== Culture filtrate proteins of the wheat tan spot fungus Pyrenophora tritici-repentis, isolate PtrDW5 (1 to 189 of 378) ==

Pyrenophora tritici-repentis is a necrotrophic fungus that causes tan spot, a leaf-spotting disease of wheat. Proteins were recovered from the filtrate of three-week-old liquid cultures of PtrDW5, a North American race 5 isolate, then separated by isoelectric focusing before LC-MS/MS. Peptides were matched to predicted proteins of a race 1 reference isolate, so proteins specific to this isolate may be missed.

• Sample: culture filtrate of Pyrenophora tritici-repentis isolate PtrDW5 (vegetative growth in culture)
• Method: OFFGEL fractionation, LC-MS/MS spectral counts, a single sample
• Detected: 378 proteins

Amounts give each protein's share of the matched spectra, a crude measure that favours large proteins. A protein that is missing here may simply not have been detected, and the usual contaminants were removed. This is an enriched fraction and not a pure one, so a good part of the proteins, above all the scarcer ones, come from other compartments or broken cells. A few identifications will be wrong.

1. PTRT_03260, Pyrenophora tritici-repentis hypothetical protein (197 aa); 4.3%
2. PTRT_04979, Pyrenophora tritici-repentis conserved hypothetical protein (178 aa); 3.8%
3. PTRT_11634, Pyrenophora tritici-repentis conserved hypothetical protein (204 aa); 3.7%
4. PTRT_05885, Pyrenophora tritici-repentis conserved hypothetical protein (131 aa); 3.4%
5. PTRT_07175, Pyrenophora tritici-repentis glyoxal oxidase (826 aa); 2.8%
6. PTRT_08421, Pyrenophora tritici-repentis exo-beta 1,3 glucanase (788 aa); 2.2%
7. PTRT_06266, Pyrenophora tritici-repentis beta-hexosaminidase precursor (615 aa); 2%
8. PTRT_08860, Pyrenophora tritici-repentis FAD binding domain containing protein (496 aa); 2%
9. PTRT_11169, Pyrenophora tritici-repentis FAD binding domain containing protein (620 aa); 2%
10. PTRT_04739, Pyrenophora tritici-repentis conserved hypothetical protein (688 aa); 2%
11. PTRT_04248, Pyrenophora tritici-repentis isoamyl alcohol oxidase (453 aa); 1.6%
12. PTRT_09194, Pyrenophora tritici-repentis GPI-anchored cell wall beta-1,3-endoglucanase EglC (411 aa); 1.6%
13. PTRT_04254, Pyrenophora tritici-repentis FAD binding domain containing protein (541 aa); 1.4%
14. PTRT_06890, Pyrenophora tritici-repentis hypothetical protein (215 aa); 1.3%
15. PTRT_01775, Pyrenophora tritici-repentis catalase B precursor (708 aa); 1.2%
16. PTRT_11454, Pyrenophora tritici-repentis lactonase (400 aa); 1.1%
17. PTRT_10654, Pyrenophora tritici-repentis hypothetical protein (368 aa); 1.1%
18. PTRT_02372, Pyrenophora tritici-repentis isochorismatase hydrolase (285 aa); 1%
19. PTRT_04025, Pyrenophora tritici-repentis GPI-anchored cell wall beta-1,3-endoglucanase EglC (319 aa); 0.98%
20. PTRT_09347, Pyrenophora tritici-repentis conserved hypothetical protein (356 aa); 0.94%
21. PTRT_00711, Pyrenophora tritici-repentis laccase-1 precursor (600 aa); 0.87%
22. PTRT_08103, Pyrenophora tritici-repentis conserved hypothetical protein (482 aa); 0.86%
23. PTRT_00082, Pyrenophora tritici-repentis mannosyl-oligosaccharide 1,2-alpha-mannosidase precursor (518 aa); 0.81%
24. PTRT_06937, Pyrenophora tritici-repentis predicted protein (1434 aa); 0.79%
25. PTRT_09147, Pyrenophora tritici-repentis predicted protein (243 aa); 0.77%
26. PTRT_08489, Pyrenophora tritici-repentis chitin binding protein (511 aa); 0.76%
27. PTRT_04396, Pyrenophora tritici-repentis GPI-anchored cell wall organization protein Ecm33 (393 aa); 0.75%
28. PTRT_04245, Pyrenophora tritici-repentis 6-hydroxy-D-nicotine oxidase (559 aa); 0.73%
29. PTRT_10860, Pyrenophora tritici-repentis exo-beta-D-glucosaminidase (884 aa); 0.72%
30. PTRT_07068, Pyrenophora tritici-repentis tripeptidyl-peptidase 1 precursor (610 aa); 0.71%
31. PTRT_03061, Pyrenophora tritici-repentis chitin binding protein (495 aa); 0.68%
32. PTRT_08332, Pyrenophora tritici-repentis glucooligosaccharide oxidase (493 aa); 0.66%
33. PTRT_08089, Pyrenophora tritici-repentis conserved hypothetical protein (214 aa); 0.66%
34. PTRT_06647, Pyrenophora tritici-repentis carboxypeptidase S1 (612 aa); 0.64%
35. PTRT_02238, Pyrenophora tritici-repentis hypothetical protein (216 aa); 0.62%
36. PTRT_10678, Pyrenophora tritici-repentis glucan 1,3-beta-glucosidase precursor (407 aa); 0.59%
37. PTRT_02367, Pyrenophora tritici-repentis alpha-glucosidase precursor (906 aa); 0.59%
38. PTRT_05477, Pyrenophora tritici-repentis choline dehydrogenase (580 aa); 0.59%
39. PTRT_02720, Pyrenophora tritici-repentis aminopeptidase 2, mitochondrial precursor (941 aa); 0.58%
40. PTRT_01391, Pyrenophora tritici-repentis FAD binding domain containing protein (542 aa); 0.57%
41. PTRT_00006, Pyrenophora tritici-repentis hypothetical protein (209 aa); 0.56%
42. PTRT_07350, Pyrenophora tritici-repentis 3-carboxymuconate cyclase (384 aa); 0.56%
43. PTRT_04213, Pyrenophora tritici-repentis conserved hypothetical protein (171 aa); 0.55%
44. PTRT_00224, Pyrenophora tritici-repentis beta-glucosidase 2 precursor (720 aa); 0.55%
45. PTRT_10528, Pyrenophora tritici-repentis conserved hypothetical protein (180 aa); 0.53%
46. PTRT_10789, Pyrenophora tritici-repentis heat-stable 19 kDa antigen precursor (137 aa); 0.53%
47. PTRT_04261, Pyrenophora tritici-repentis copper radical oxidase (924 aa); 0.52%
48. PTRT_10625, Pyrenophora tritici-repentis beta-xylosidase (Exo-beta-(1,4)-xylanase) (332 aa); 0.51%
49. PTRT_09179, Pyrenophora tritici-repentis conserved hypothetical protein (575 aa); 0.49%
50. PTRT_06962, Pyrenophora tritici-repentis endochitinase 1 precursor (428 aa); 0.48%
51. PTRT_06788, Pyrenophora tritici-repentis beta-xylosidase (757 aa); 0.47%
52. PTRT_00325, Pyrenophora tritici-repentis transaldolase (325 aa); 0.47%
53. PTRT_08512, Pyrenophora tritici-repentis choline dehydrogenase (647 aa); 0.45%
54. PTRT_08137, Pyrenophora tritici-repentis hypothetical protein (148 aa); 0.45%
55. PTRT_04015, Pyrenophora tritici-repentis conserved hypothetical protein (511 aa); 0.45%
56. PTRT_09414, Pyrenophora tritici-repentis beta-glucosidase 1 precursor (740 aa); 0.44%
57. PTRT_10761, Pyrenophora tritici-repentis conserved hypothetical protein (544 aa); 0.43%
58. PTRT_02864, Pyrenophora tritici-repentis gamma-glutamyltranspeptidase 1 precursor (575 aa); 0.43%
59. PTRT_03887, Pyrenophora tritici-repentis tripeptidyl-peptidase 1 precursor (597 aa); 0.42%
60. PTRT_09758, Pyrenophora tritici-repentis conserved hypothetical protein (287 aa); 0.42%
61. PTRT_10200, Pyrenophora tritici-repentis conserved hypothetical protein (514 aa); 0.41%
62. PTRT_05366, Pyrenophora tritici-repentis conserved hypothetical protein (524 aa); 0.41%
63. PTRT_04959, Pyrenophora tritici-repentis acetylxylan esterase precursor (452 aa); 0.41%
64. PTRT_00288, Pyrenophora tritici-repentis tripeptidyl-peptidase 1 precursor (582 aa); 0.4%
65. PTRT_03171, Pyrenophora tritici-repentis conserved hypothetical protein (179 aa); 0.4%
66. PTRT_00647, Pyrenophora tritici-repentis peptidase (895 aa); 0.4%
67. PTRT_00366, Pyrenophora tritici-repentis conserved hypothetical protein (462 aa); 0.4%
68. PTRT_00900, Pyrenophora tritici-repentis glucan 1,3-beta-glucosidase precursor (306 aa); 0.39%
69. PTRT_09764, Pyrenophora tritici-repentis glycosyl hydrolase (768 aa); 0.39%
70. PTRT_00286, Pyrenophora tritici-repentis endochitinase 1 precursor (454 aa); 0.38%
71. PTRT_05143, Pyrenophora tritici-repentis endoglucanase 1 (494 aa); 0.38%
72. PTRT_06313, Pyrenophora tritici-repentis 1,3-beta-glucanosyltransferase gel4 precursor (536 aa); 0.37%
73. PTRT_06392, Pyrenophora tritici-repentis bifunctional protein GAL10 (334 aa); 0.35%
74. PTRT_10983, Pyrenophora tritici-repentis 1,3-beta-glucanosyltransferase gel1 precursor (453 aa); 0.35%
75. PTRT_06944, Pyrenophora tritici-repentis arabinofuranosidase/B-xylosidase precursor (502 aa); 0.34%
76. PTRT_00730, Pyrenophora tritici-repentis isoamyl alcohol oxidase (594 aa); 0.34%
77. PTRT_01459, Pyrenophora tritici-repentis aldose 1-epimerase (393 aa); 0.34%
78. PTRT_02097, Pyrenophora tritici-repentis major allergen Asp f 2 precursor (303 aa); 0.34%
79. PTRT_09020, Pyrenophora tritici-repentis leupeptin-inactivating enzyme 1 precursor (515 aa); 0.33%
80. PTRT_03084, Pyrenophora tritici-repentis conserved hypothetical protein (314 aa); 0.33%
81. PTRT_03615, Pyrenophora tritici-repentis conserved hypothetical protein (549 aa); 0.33%
82. PTRT_06364, Pyrenophora tritici-repentis sucrose-6-phosphate hydrolase (639 aa); 0.32%
83. PTRT_06178, Pyrenophora tritici-repentis conserved hypothetical protein (212 aa); 0.32%
84. PTRT_06607, Pyrenophora tritici-repentis conserved hypothetical protein (311 aa); 0.32%
85. PTRT_05343, Pyrenophora tritici-repentis beta-glucosidase 1 precursor (979 aa); 0.3%
86. PTRT_09352, Pyrenophora tritici-repentis hypothetical protein (162 aa); 0.3%
87. PTRT_08331, Pyrenophora tritici-repentis 6-phosphogluconolactonase (390 aa); 0.3%
88. PTRT_02321, Pyrenophora tritici-repentis hypothetical protein (172 aa); 0.3%
89. PTRT_02410, Pyrenophora tritici-repentis carboxypeptidase S1 (581 aa); 0.29%
90. PTRT_07903, Pyrenophora tritici-repentis conserved hypothetical protein (309 aa); 0.29%
91. PTRT_00907, Pyrenophora tritici-repentis CIA30 family protein (254 aa); 0.28%
92. PTRT_03160, Pyrenophora tritici-repentis dipeptidyl-peptidase 5 precursor (731 aa); 0.28%
93. PTRT_04656, Pyrenophora tritici-repentis endo-1,4-beta-xylanase (423 aa); 0.27%
94. PTRT_04850, Pyrenophora tritici-repentis conserved hypothetical protein (163 aa); 0.27%
95. PTRT_00289, Pyrenophora tritici-repentis carboxypeptidase cpdS precursor (549 aa); 0.27%
96. PTRT_01474, Pyrenophora tritici-repentis conserved hypothetical protein (213 aa); 0.27%
97. PTRT_00929, Pyrenophora tritici-repentis GPI anchored CFEM domain containing protein (202 aa); 0.26%
98. PTRT_01367, Pyrenophora tritici-repentis acetylcholinesterase precursor (609 aa); 0.26%
99. PTRT_00611, Pyrenophora tritici-repentis Poly(3-hydroxybutyrate) depolymerase (318 aa); 0.26%
100. PTRT_03714, Pyrenophora tritici-repentis beta-1,3-exoglucanase (858 aa); 0.25%
101. PTRT_02693, Pyrenophora tritici-repentis hypothetical protein (121 aa); 0.24%
102. PTRT_12011, Pyrenophora tritici-repentis isoamyl alcohol oxidase (598 aa); 0.24%
103. PTRT_11442, Pyrenophora tritici-repentis extracellular cell wall glucanase Crf1/allergen Asp F9 (438 aa); 0.24%
104. PTRT_11212, Pyrenophora tritici-repentis pectinesterase precursor (376 aa); 0.24%
105. PTRT_03079, Pyrenophora tritici-repentis conserved hypothetical protein (167 aa); 0.24%
106. PTRT_01685, Pyrenophora tritici-repentis conserved hypothetical protein (361 aa); 0.23%
107. PTRT_10668, Pyrenophora tritici-repentis hypothetical protein (133 aa); 0.23%
108. PTRT_08382, Pyrenophora tritici-repentis aldose 1-epimerase (382 aa); 0.23%
109. PTRT_04106, Pyrenophora tritici-repentis peptide-N4-(N-acetyl-beta-glucosaminyl)asparagine amidase A (853 aa); 0.23%
110. PTRT_11094, Pyrenophora tritici-repentis aspergillopepsin A precursor (428 aa); 0.22%
111. PTRT_08734, Pyrenophora tritici-repentis cholinesterase precursor (544 aa); 0.22%
112. PTRT_10937, Pyrenophora tritici-repentis conserved hypothetical protein (817 aa); 0.22%
113. PTRT_04865, Pyrenophora tritici-repentis conserved hypothetical protein (668 aa); 0.21%
114. PTRT_02358, Pyrenophora tritici-repentis oryzin precursor (399 aa); 0.21%
115. PTRT_06749, Pyrenophora tritici-repentis choline dehydrogenase, mitochondrial precursor (604 aa); 0.21%
116. PTRT_06665, Pyrenophora tritici-repentis glutamyl-tRNA(Gln) amidotransferase subunit A (548 aa); 0.21%
117. PTRT_10925, Pyrenophora tritici-repentis invertase precursor (582 aa); 0.21%
118. PTRT_06836, Pyrenophora tritici-repentis amidase family protein (679 aa); 0.21%
119. PTRT_05828, Pyrenophora tritici-repentis conserved hypothetical protein (442 aa); 0.21%
120. PTRT_02789, Pyrenophora tritici-repentis enolase (440 aa); 0.21%
121. PTRT_07043, Pyrenophora tritici-repentis beta-glucosidase 2 precursor (870 aa); 0.2%
122. PTRT_04120, Pyrenophora tritici-repentis conserved hypothetical protein (794 aa); 0.2%
123. PTRT_05042, Pyrenophora tritici-repentis alpha-amylase A type-3 precursor (588 aa); 0.2%
124. PTRT_07989, Pyrenophora tritici-repentis conserved hypothetical protein (220 aa); 0.2%
125. PTRT_11379, Pyrenophora tritici-repentis conserved hypothetical protein (168 aa); 0.2%
126. PTRT_02796, Pyrenophora tritici-repentis conserved hypothetical protein (213 aa); 0.2%
127. PTRT_11560, Pyrenophora tritici-repentis alpha-arabinofuranosidase II (369 aa); 0.19%
128. PTRT_09021, Pyrenophora tritici-repentis seprase (780 aa); 0.19%
129. PTRT_08792, Pyrenophora tritici-repentis pyruvate carboxylase (1197 aa); 0.19%
130. PTRT_06785, Pyrenophora tritici-repentis leucine rich repeat protein (305 aa); 0.19%
131. PTRT_02260, Pyrenophora tritici-repentis hypothetical protein (407 aa); 0.19%
132. PTRT_00879, Pyrenophora tritici-repentis adenosylhomocysteinase A (450 aa); 0.18%
133. PTRT_03069, Pyrenophora tritici-repentis conserved hypothetical protein (154 aa); 0.18%
134. PTRT_04328, Pyrenophora tritici-repentis conserved hypothetical protein (324 aa); 0.18%
135. PTRT_01888, Pyrenophora tritici-repentis conserved hypothetical protein (499 aa); 0.18%
136. PTRT_06408, Pyrenophora tritici-repentis ribonuclease M (408 aa); 0.17%
137. PTRT_01631, Pyrenophora tritici-repentis conserved hypothetical protein (321 aa); 0.17%
138. PTRT_06433, Pyrenophora tritici-repentis acetylcholinesterase precursor (551 aa); 0.17%
139. PTRT_01159, Pyrenophora tritici-repentis endothelin-converting enzyme 1 (754 aa); 0.17%
140. PTRT_09240, Pyrenophora tritici-repentis cellulose-binding protein (246 aa); 0.17%
141. PTRT_09106, Pyrenophora tritici-repentis conserved hypothetical protein (278 aa); 0.16%
142. PTRT_06324, Pyrenophora tritici-repentis acetylcholinesterase precursor (579 aa); 0.16%
143. PTRT_02562, Pyrenophora tritici-repentis endoglucanase B (339 aa); 0.16%
144. PTRT_04670, Pyrenophora tritici-repentis alpha-glucosidase precursor (1055 aa); 0.16%
145. PTRT_02323, Pyrenophora tritici-repentis beta-galactosidase (610 aa); 0.16%
146. PTRT_10545, Pyrenophora tritici-repentis glucan 1,3-beta-glucosidase (782 aa); 0.16%
147. PTRT_05219, Pyrenophora tritici-repentis para-nitrobenzyl esterase (530 aa); 0.15%
148. PTRT_05379, Pyrenophora tritici-repentis expression library immunization antigen 1 (219 aa); 0.15%
149. PTRT_01484, Pyrenophora tritici-repentis lysophospholipase 3 precursor (576 aa); 0.15%
150. PTRT_11301, Pyrenophora tritici-repentis GDSL lipase/acylhydrolase family protein (357 aa); 0.14%
151. PTRT_05321, Pyrenophora tritici-repentis peroxiredoxin-2D (168 aa); 0.14%
152. PTRT_10607, Pyrenophora tritici-repentis dipeptidyl-peptidase V precursor (672 aa); 0.14%
153. PTRT_09225, Pyrenophora tritici-repentis conserved hypothetical protein (419 aa); 0.14%
154. PTRT_00631, Pyrenophora tritici-repentis hypothetical protein (118 aa); 0.14%
155. PTRT_05151, Pyrenophora tritici-repentis conserved hypothetical protein (107 aa); 0.13%
156. PTRT_09709, Pyrenophora tritici-repentis L-ascorbate oxidase (507 aa); 0.13%
157. PTRT_10681, Pyrenophora tritici-repentis pectin methylesterase (383 aa); 0.13%
158. PTRT_09643, Pyrenophora tritici-repentis para-nitrobenzyl esterase (601 aa); 0.13%
159. PTRT_09751, Pyrenophora tritici-repentis conserved hypothetical protein (304 aa); 0.13%
160. PTRT_06401, Pyrenophora tritici-repentis feruloyl esterase B precursor (555 aa); 0.13%
161. PTRT_06615, Pyrenophora tritici-repentis conserved hypothetical protein (315 aa); 0.13%
162. PTRT_08266, Pyrenophora tritici-repentis hypothetical protein (167 aa); 0.13%
163. PTRT_07078, Pyrenophora tritici-repentis mixed-linked glucanase precursor (341 aa); 0.13%
164. PTRT_00406, Pyrenophora tritici-repentis phosphorylcholine phosphatase (358 aa); 0.13%
165. PTRT_01266, Pyrenophora tritici-repentis glucan 1,3-beta-glucosidase precursor (440 aa); 0.12%
166. PTRT_10858, Pyrenophora tritici-repentis sorbose reductase SOU1 (266 aa); 0.12%
167. PTRT_00391, Pyrenophora tritici-repentis FAD dependent oxidoreductase (474 aa); 0.12%
168. PTRT_02451, Pyrenophora tritici-repentis conserved hypothetical protein (316 aa); 0.12%
169. PTRT_10073, Pyrenophora tritici-repentis beta-glucosidase (664 aa); 0.12%
170. PTRT_10980, Pyrenophora tritici-repentis WSC domain containing protein (492 aa); 0.12%
171. PTRT_00712, Pyrenophora tritici-repentis hypothetical protein (407 aa); 0.12%
172. PTRT_04484, Pyrenophora tritici-repentis conserved hypothetical protein (419 aa); 0.12%
173. PTRT_03640, Pyrenophora tritici-repentis carboxypeptidase S1 (589 aa); 0.11%
174. PTRT_07669, Pyrenophora tritici-repentis predicted protein (290 aa); 0.11%
175. PTRT_01936, Pyrenophora tritici-repentis conserved hypothetical protein (602 aa); 0.11%
176. PTRT_10721, Pyrenophora tritici-repentis BNR/Asp-box repeat domain containing protein (382 aa); 0.11%
177. PTRT_06885, Pyrenophora tritici-repentis phosphoglycerate mutase family protein (350 aa); 0.11%
178. PTRT_07674, Pyrenophora tritici-repentis beta-xylosidase (762 aa); 0.11%
179. PTRT_10924, Pyrenophora tritici-repentis endo-beta-1,6-galactanase (481 aa); 0.11%
180. PTRT_05481, Pyrenophora tritici-repentis glutaminase GtaA (560 aa); 0.11%
181. PTRT_01240, Pyrenophora tritici-repentis hypothetical protein (175 aa); 0.11%
182. PTRT_07961, Pyrenophora tritici-repentis 1,3(4)-beta-glucanase (504 aa); 0.11%
183. PTRT_10246, Pyrenophora tritici-repentis conserved hypothetical protein (371 aa); 0.11%
184. PTRT_09503, Pyrenophora tritici-repentis alpha-N-arabinofuranosidase A precursor (680 aa); 0.11%
185. PTRT_03444, Pyrenophora tritici-repentis exoglucanase-6A precursor (400 aa); 0.1%
186. PTRT_11481, Pyrenophora tritici-repentis beta-hexosaminidase beta chain precursor (536 aa); 0.1%
187. PTRT_06505, Pyrenophora tritici-repentis predicted protein (295 aa); 0.1%
188. PTRT_10162, Pyrenophora tritici-repentis cellobiose dehydrogenase (480 aa); 0.1%
189. PTRT_08779, Pyrenophora tritici-repentis dipeptidase 1 precursor (402 aa); 0.097%

Much of the list is carbohydrate-active and oxidative enzymes typical of a fungal secretome: glucan 1,3-beta-glucosidases, beta-hexosaminidase, chitin-binding proteins, glyoxal oxidase, laccase and several FAD-binding oxidases. Four of the five highest-ranked proteins are uncharacterized hypothetical or conserved hypothetical proteins. A few intracellular proteins such as bifunctional protein GAL10 also appear, as they often do in culture filtrates. Values are each protein's share of the sample's spectral counts, not absolute amounts.